== Proteome of isolated colonic epithelial cells from uninfected Dhps-floxed mice (1 to 252 of 3028) ==

Epithelial cells were released from the mouse colon by incubating opened tissue pieces in a cold buffer containing EDTA and DTT, then shaking and filtering. The mice carried loxP-flanked alleles of Dhps, the deoxyhypusine synthase gene, but no Cre recombinase, so Dhps was intact. These animals were uninfected controls in a study of Citrobacter rodentium colitis.

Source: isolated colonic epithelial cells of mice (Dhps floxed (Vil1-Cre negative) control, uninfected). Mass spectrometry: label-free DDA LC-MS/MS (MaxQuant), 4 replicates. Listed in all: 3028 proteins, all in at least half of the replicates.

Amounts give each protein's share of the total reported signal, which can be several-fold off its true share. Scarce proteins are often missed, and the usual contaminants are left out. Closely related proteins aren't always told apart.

1. Krt8 – Keratin, type II cytoskeletal 8: 6.6%
2. Krt19 – Keratin, type I cytoskeletal 19: 5.4%
3. H4c1 – Histone H4: 5.1%
4. H2bc4/H2bc9/H2bc7/… – Histone H2B type 1-C/E/G: 3.3%
5. Actg1 – Actin, cytoplasmic 2: 2.9%
6. Hist2h2aa1/H2ac20 – Histone H2A type 2-A: 2.4%
7. Slc25a5 – ADP/ATP translocase 2: 1.6%
8. Agr2 – Anterior gradient protein 2 homolog: 1.5%
9. Atp5f1a – ATP synthase F(1) complex subunit alpha, mitochondrial: 1.5%
10. H3c2 – Histone H3.2: 1.4%
11. Atp5f1b – ATP synthase F(1) complex catalytic subunit beta, mitochondrial: 1.3%
12. Muc2 – Mucin-2: 1.3%
13. Hmgcs2 – Hydroxymethylglutaryl-CoA synthase, mitochondrial: 0.91%
14. H1-2 – Histone H1.2: 0.85%
15. Pdia3 – Protein disulfide-isomerase A3: 0.81%
16. Atp1a1 – Sodium/potassium-transporting ATPase subunit alpha-1: 0.78%
17. Clca1 – Calcium-activated chloride channel regulator 1: 0.76%
18. Ckmt1 – Creatine kinase U-type, mitochondrial: 0.69%
19. Hspa5 – Endoplasmic reticulum chaperone BiP: 0.68%
20. Mdh2 – Malate dehydrogenase, mitochondrial: 0.65%
21. Lgals4 – Galectin-4: 0.59%
22. Krt20 – Keratin, type I cytoskeletal 20: 0.58%
23. Myh9 – Myosin-9: 0.57%
24. P4hb – Protein disulfide-isomerase: 0.55%
25. Krt18 – Keratin, type I cytoskeletal 18: 0.55%
26. Aldh2 – Aldehyde dehydrogenase, mitochondrial: 0.53%
27. Lmna – Prelamin-A/C: 0.53%
28. Hspd1 – 60 kDa heat shock protein, mitochondrial: 0.49%
29. Aco2 – Aconitate hydratase, mitochondrial: 0.48%
30. Plec – Plectin: 0.48%
31. Cyp2c55 – Cytochrome P450 2C55: 0.47%
32. Hsp90b1 – Endoplasmin: 0.46%
33. Calr – Calreticulin: 0.4%
34. Myh14 – Myosin-14: 0.4%
35. Eef1a1 – Elongation factor 1-alpha 1: 0.39%
36. Aldh1b1 – Aldehyde dehydrogenase X, mitochondrial: 0.39%
37. Uqcrc2 – Cytochrome b-c1 complex subunit 2, mitochondrial: 0.38%
38. Hspa8 – Heat shock cognate 71 kDa protein: 0.38%
39. Sqor – Sulfide:quinone oxidoreductase, mitochondrial: 0.38%
40. Cltc – Clathrin heavy chain 1: 0.36%
41. Maoa – Amine oxidase [flavin-containing] A: 0.36%
42. Vdac1 – Non-selective voltage-gated ion channel VDAC1: 0.35%
43. Vdac2 – Non-selective voltage-gated ion channel VDAC2: 0.3%
44. Cycs – Cytochrome c, somatic: 0.3%
45. Uqcrc1 – Cytochrome b-c1 complex subunit 1, mitochondrial: 0.3%
46. Hadha – Trifunctional enzyme subunit alpha, mitochondrial: 0.29%
47. Acsl1 – Long-chain-fatty-acid--CoA ligase 1: 0.29%
48. Slc25a3 – Solute carrier family 25 member 3: 0.29%
49. Ca1 – Carbonic anhydrase 1: 0.29%
50. Hnrnpa2b1 – Heterogeneous nuclear ribonucleoproteins A2/B1: 0.28%
51. Lama1 – Laminin subunit alpha-1: 0.28%, found in 3 of 4
52. Hspa9 – Stress-70 protein, mitochondrial: 0.28%
53. Sptan1 – Spectrin alpha chain, non-erythrocytic 1: 0.27%
54. Cs – Citrate synthase, mitochondrial: 0.27%
55. Krt7 – Keratin, type II cytoskeletal 7: 0.26%
56. Ugt1a7 – UDP-glucuronosyltransferase 1A7: 0.25%
57. Hsp90ab1 – Heat shock protein HSP 90-beta: 0.25%
58. Rrbp1 – Ribosome-binding protein 1: 0.25%
59. Epcam – Epithelial cell adhesion molecule: 0.24%
60. Tuba1a/Tuba3a – Tubulin alpha-1A chain: 0.24%
61. Mtco2 – Cytochrome c oxidase subunit 2: 0.24%
62. Acsf2 – Medium-chain acyl-CoA ligase ACSF2, mitochondrial: 0.24%
63. Tubb4b/Tubb4a – Tubulin beta-4B chain: 0.23%
64. Sptbn1 – Spectrin beta chain, non-erythrocytic 1: 0.23%
65. Cox4i1 – Cytochrome c oxidase subunit 4 isoform 1, mitochondrial: 0.23%
66. Atp5po – ATP synthase peripheral stalk subunit OSCP, mitochondrial: 0.22%
67. Atp1b1 – Sodium/potassium-transporting ATPase subunit beta-1: 0.22%
68. Rpn1 – Dolichyl-diphosphooligosaccharide--protein glycosyltransferase subunit 1: 0.22%
69. Atp5pd – ATP synthase peripheral stalk subunit d, mitochondrial: 0.22%
70. Ethe1 – Persulfide dioxygenase ETHE1, mitochondrial: 0.22%
71. Flnb – Filamin-B: 0.21%
72. Dsp – Desmoplakin: 0.21%
73. Sdha – Succinate dehydrogenase [ubiquinone] flavoprotein subunit, mitochondrial: 0.21%
74. Ctnna1 – Catenin alpha-1: 0.21%
75. H1-4 – Histone H1.4: 0.21%
76. Npc2 – NPC intracellular cholesterol transporter 2: 0.21%
77. Txndc5 – Thioredoxin domain-containing protein 5: 0.21%
78. Ppib – Peptidyl-prolyl cis-trans isomerase B: 0.2%
79. Ogdh – 2-oxoglutarate dehydrogenase complex component E1: 0.19%
80. Suclg2 – Succinate--CoA ligase [GDP-forming] subunit beta, mitochondrial: 0.19%
81. Acads – Short-chain specific acyl-CoA dehydrogenase, mitochondrial: 0.19%
82. Vil1 – Villin-1: 0.18%
83. Zg16 – Zymogen granule membrane protein 16: 0.18%
84. Atp5f1c – ATP synthase F(1) complex subunit gamma, mitochondrial: 0.18%
85. Cox6c – Cytochrome c oxidase subunit 6C: 0.18%
86. H1-5 – Histone H1.5: 0.18%
87. Actn4 – Alpha-actinin-4: 0.17%
88. Hnrnpa3 – Heterogeneous nuclear ribonucleoprotein A3: 0.17%
89. Acaa2 – 3-ketoacyl-CoA thiolase, mitochondrial: 0.17%
90. Immt – MICOS complex subunit Mic60: 0.16%
91. Canx – Calnexin: 0.16%
92. Etfa – Electron transfer flavoprotein subunit alpha, mitochondrial: 0.16%
93. Cdh17 – Cadherin-17: 0.16%
94. Tufm – Elongation factor Tu, mitochondrial: 0.15%
95. Hnrnpu – Heterogeneous nuclear ribonucleoprotein U: 0.15%
96. Hspe1 – 10 kDa heat shock protein, mitochondrial: 0.15%
97. Rab1a – Ras-related protein Rab-1A: 0.15%
98. Rps27a – Ubiquitin-ribosomal protein eS31 fusion protein: 0.15%
99. Phb1 – Prohibitin 1: 0.15%
100. Phb2 – Prohibitin-2: 0.15%
101. Acat1 – Acetyl-CoA acetyltransferase, mitochondrial: 0.15%
102. Idh2 – Isocitrate dehydrogenase [NADP], mitochondrial: 0.14%
103. Cox6b1 – Cytochrome c oxidase subunit 6B1: 0.14%
104. Gapdh – Glyceraldehyde-3-phosphate dehydrogenase: 0.14%
105. Lmnb1 – Lamin-B1: 0.14%
106. Pdxdc1 – Pyridoxal-dependent decarboxylase domain-containing protein 1: 0.14%
107. Etfb – Electron transfer flavoprotein subunit beta: 0.14%
108. Gfpt1 – Glutamine--fructose-6-phosphate aminotransferase [isomerizing] 1: 0.14%
109. Rpn2 – Dolichyl-diphosphooligosaccharide--protein glycosyltransferase subunit 2: 0.14%
110. Flna – Filamin-A: 0.14%
111. Eef2 – Elongation factor 2: 0.13%
112. Glud1 – Glutamate dehydrogenase 1, mitochondrial: 0.13%
113. Golm1 – Golgi membrane protein 1: 0.13%
114. H1-0 – Histone H1.0: 0.13%
115. Pdia6 – Protein disulfide-isomerase A6: 0.13%
116. B4galnt2 – Beta-1,4 N-acetylgalactosaminyltransferase 2: 0.13%
117. Ndufs1 – NADH-ubiquinone oxidoreductase 75 kDa subunit, mitochondrial: 0.13%
118. Atp2a2 – Sarcoplasmic/endoplasmic reticulum calcium ATPase 2: 0.13%
119. Acadvl – Very long-chain specific acyl-CoA dehydrogenase, mitochondrial: 0.12%
120. Hadh – Hydroxyacyl-coenzyme A dehydrogenase, mitochondrial: 0.12%
121. Cyc1 – Cytochrome c1, heme protein, mitochondrial: 0.12%
122. Acadl – Long-chain specific acyl-CoA dehydrogenase, mitochondrial: 0.12%
123. Ppia – Peptidyl-prolyl cis-trans isomerase A: 0.12%
124. Hadhb – Trifunctional enzyme subunit beta, mitochondrial: 0.12%
125. Tst – Thiosulfate sulfurtransferase: 0.12%
126. Anxa2 – Annexin A2: 0.12%
127. Nmes1 – Normal mucosa of esophagus-specific gene 1 protein: 0.12%
128. Vdac3 – Non-selective voltage-gated ion channel VDAC3: 0.12%
129. Got2 – Aspartate aminotransferase, mitochondrial: 0.12%
130. Idh3a – Isocitrate dehydrogenase [NAD] subunit alpha, mitochondrial: 0.12%
131. Tm9sf2 – Transmembrane 9 superfamily member 2: 0.12%
132. Lgals3 – Galectin-3: 0.11%
133. Hnrnpk – Heterogeneous nuclear ribonucleoprotein K: 0.11%
134. Atp5pb – ATP synthase peripheral stalk subunit b, mitochondrial: 0.11%
135. Hist1h2ap/Hist1h2ao/Hist1h2an/… – Histone H2A type 1-P: 0.11%
136. Ganab – Neutral alpha-glucosidase AB: 0.11%
137. Ces2c – Acylcarnitine hydrolase: 0.11%
138. Atp2a3 – Sarcoplasmic/endoplasmic reticulum calcium ATPase 3: 0.11%
139. Lrrc59 – Leucine-rich repeat-containing protein 59: 0.11%
140. Bdh1 – D-beta-hydroxybutyrate dehydrogenase, mitochondrial: 0.11%
141. Pdia4 – Protein disulfide-isomerase A4: 0.11%
142. Iqgap1 – Ras GTPase-activating-like protein IQGAP1: 0.11%
143. Ywhaz – 14-3-3 protein zeta/delta: 0.11%
144. Dld – Dihydrolipoyl dehydrogenase, mitochondrial: 0.11%
145. Mgst3 – Glutathione S-transferase 3, mitochondrial: 0.1%
146. Jup – Junction plakoglobin: 0.1%
147. Dhx9 – ATP-dependent RNA helicase A: 0.1%
148. Suclg1 – Succinate--CoA ligase [ADP/GDP-forming] subunit alpha, mitochondrial: 0.1%
149. Ctnnd1 – Catenin delta-1: 0.1%
150. Eppk1 – Epiplakin: 0.098%
151. Hnrnpm – Heterogeneous nuclear ribonucleoprotein M: 0.097%
152. Mpst – 3-mercaptopyruvate sulfurtransferase: 0.094%
153. Ctnnb1 – Catenin beta-1: 0.093%
154. Uqcrfs1 – Cytochrome b-c1 complex subunit Rieske, mitochondrial: 0.093%
155. Gsdmc2 – Gasdermin-C2: 0.092%
156. Prdx1 – Peroxiredoxin-1: 0.092%
157. Rpl4 – Large ribosomal subunit protein uL4: 0.092%
158. Vim – Vimentin: 0.09%
159. Sdhb – Succinate dehydrogenase [ubiquinone] iron-sulfur subunit, mitochondrial: 0.088%
160. Acox1 – Peroxisomal acyl-coenzyme A oxidase 1: 0.088%
161. Galnt7 – N-acetylgalactosaminyltransferase 7: 0.087%
162. Fh – Fumarate hydratase, mitochondrial: 0.086%
163. Eif4a1 – Eukaryotic initiation factor 4A-I: 0.085%
164. Uqcrb – Cytochrome b-c1 complex subunit 7: 0.085%
165. Ces2e – Pyrethroid hydrolase Ces2e: 0.082%
166. Myo1d – Unconventional myosin-Id: 0.082%
167. Hyou1 – Hypoxia up-regulated protein 1: 0.082%
168. Prdx3 – Thioredoxin-dependent peroxide reductase, mitochondrial: 0.082%
169. Macroh2a1 – Core histone macro-H2A.1: 0.081%
170. Rplp0 – Large ribosomal subunit protein uL10: 0.081%
171. Aifm1 – Apoptosis-inducing factor 1, mitochondrial: 0.08%
172. Ddost – Dolichyl-diphosphooligosaccharide--protein glycosyltransferase 48 kDa subunit: 0.079%
173. Hnrnpl – Heterogeneous nuclear ribonucleoprotein L: 0.079%
174. Myl12b – Myosin regulatory light chain 12B: 0.079%
175. Sfpq – Splicing factor, proline- and glutamine-rich: 0.078%
176. Ddx5 – Probable ATP-dependent RNA helicase DDX5: 0.077%
177. Rpl3 – Large ribosomal subunit protein uL3: 0.077%
178. Ndufv1 – NADH dehydrogenase [ubiquinone] flavoprotein 1, mitochondrial: 0.077%
179. Lima1 – LIM domain and actin-binding protein 1: 0.077%
180. Echs1 – Enoyl-CoA hydratase, mitochondrial: 0.076%
181. Rpl7 – Large ribosomal subunit protein uL30: 0.076%
182. Myo1a – Unconventional myosin-Ia: 0.075%
183. Ca2 – Carbonic anhydrase 2: 0.075%
184. Slc25a24 – Mitochondrial adenyl nucleotide antiporter SLC25A24: 0.075%
185. Tspan8 – Tetraspanin-8: 0.075%
186. Ndufa9 – NADH dehydrogenase [ubiquinone] 1 alpha subcomplex subunit 9, mitochondrial: 0.075%
187. Rab6a/Rab6b – Ras-related protein Rab-6A: 0.073%
188. Eno1 – Alpha-enolase: 0.073%
189. Tkt – Transketolase: 0.073%
190. Ptbp1 – Polypyrimidine tract-binding protein 1: 0.072%
191. Copa – Coatomer subunit alpha: 0.072%
192. Uggt1 – UDP-glucose:glycoprotein glucosyltransferase 1: 0.072%
193. Rpl13 – Large ribosomal subunit protein eL13: 0.072%
194. Lrpprc – Leucine-rich PPR motif-containing protein, mitochondrial: 0.072%
195. Hsd11b2 – 11-beta-hydroxysteroid dehydrogenase type 2: 0.072%
196. Letm1 – Mitochondrial proton/calcium exchanger protein: 0.071%
197. Arf1/Arf3/Arf2 – ADP-ribosylation factor 1: 0.071%
198. Rpl7a – Large ribosomal subunit protein eL8: 0.071%
199. Fam3d – Protein FAM3D: 0.07%
200. Ces1f – Carboxylesterase 1F: 0.07%
201. Tmt1b – Thiol S-methyltransferase TMT1B: 0.07%
202. Me2 – NAD-dependent malic enzyme, mitochondrial: 0.069%
203. Cyb5b – Cytochrome b5 type B: 0.069%
204. Misp – Mitotic interactor and substrate of PLK1: 0.068%
205. Rab2a – Ras-related protein Rab-2A: 0.068%
206. Dync1h1 – Cytoplasmic dynein 1 heavy chain 1: 0.068%
207. Myo6 – Unconventional myosin-VI: 0.067%
208. Rab11b – Ras-related protein Rab-11B: 0.067%
209. Cpt1a – Carnitine O-palmitoyltransferase 1, liver isoform: 0.067%
210. Oat – Ornithine aminotransferase, mitochondrial: 0.067%
211. Tmed10 – Transmembrane emp24 domain-containing protein 10: 0.066%
212. Rps9 – Small ribosomal subunit protein uS4: 0.066%
213. Uqcr10 – Cytochrome b-c1 complex subunit 9: 0.066%
214. Atp5mg – ATP synthase F(0) complex subunit g, mitochondrial: 0.065%
215. Mtch2 – Mitochondrial carrier homolog 2: 0.064%
216. Acadm – Medium-chain specific acyl-CoA dehydrogenase, mitochondrial: 0.064%
217. Gpa33 – Cell surface A33 antigen: 0.064%
218. Pls1 – Plastin-1: 0.062%
219. Ak3 – GTP:AMP phosphotransferase AK3, mitochondrial: 0.062%
220. Vcp – Transitional endoplasmic reticulum ATPase: 0.062%
221. Rps3 – Small ribosomal subunit protein uS3: 0.061%
222. Pdhb – Pyruvate dehydrogenase E1 component subunit beta, mitochondrial: 0.06%
223. Ldha – L-lactate dehydrogenase A chain: 0.06%
224. Pc – Pyruvate carboxylase, mitochondrial: 0.06%
225. Rpl6 – Large ribosomal subunit protein eL6: 0.06%
226. Ak2 – Adenylate kinase 2, mitochondrial: 0.06%
227. H1-3 – Histone H1.3: 0.059%
228. Abcb1a – ATP-dependent translocase ABCB1: 0.059%
229. Pfn1 – Profilin-1: 0.059%
230. Selenbp1/Selenbp2 – Methanethiol oxidase: 0.058%
231. Cyb5r3 – NADH-cytochrome b5 reductase 3: 0.058%
232. Hnrnpc – Heterogeneous nuclear ribonucleoproteins C1/C2: 0.058%
233. Ociad2 – OCIA domain-containing protein 2: 0.058%
234. H1-1 – Histone H1.1: 0.058%
235. Cpt2 – Carnitine O-palmitoyltransferase 2, mitochondrial: 0.057%
236. Ndufa4 – Cytochrome c oxidase subunit NDUFA4: 0.057%
237. Myl6 – Myosin light polypeptide 6: 0.057%
238. Uqcrq – Cytochrome b-c1 complex subunit 8: 0.056%
239. Ckap4 – Cytoskeleton-associated protein 4: 0.056%
240. Rpl18 – Large ribosomal subunit protein eL18: 0.056%
241. Rps8 – Small ribosomal subunit protein eS8: 0.056%
242. Atp5f1d – ATP synthase F(1) complex subunit delta, mitochondrial: 0.056%
243. Rps4x – Small ribosomal subunit protein eS4: 0.056%
244. Hk1 – Hexokinase-1: 0.056%
245. Ndufa10 – NADH dehydrogenase [ubiquinone] 1 alpha subcomplex subunit 10, mitochondrial: 0.056%
246. Ncl – Nucleolin: 0.055%
247. Acaa1a – 3-ketoacyl-CoA thiolase A, peroxisomal: 0.055%
248. Hk2 – Hexokinase-2: 0.055%
249. Bsg – Basigin: 0.055%
250. Pdha1 – Pyruvate dehydrogenase E1 component subunit alpha, somatic form, mitochondrial: 0.055%
251. Rps2 – Small ribosomal subunit protein uS5: 0.054%
252. Sucla2 – Succinate--CoA ligase [ADP-forming] subunit beta, mitochondrial: 0.054%

Keratins 8, 19 and 20, the goblet cell products mucin-2, Agr2 and Clca1, and galectin-4 mark this as colonic epithelium, and the ketogenic enzyme Hmgcs2 is abundant, as expected for butyrate-oxidizing colonocytes. Smooth muscle actin, myosin-11 and transgelin show that some muscle tissue was carried over during dissociation.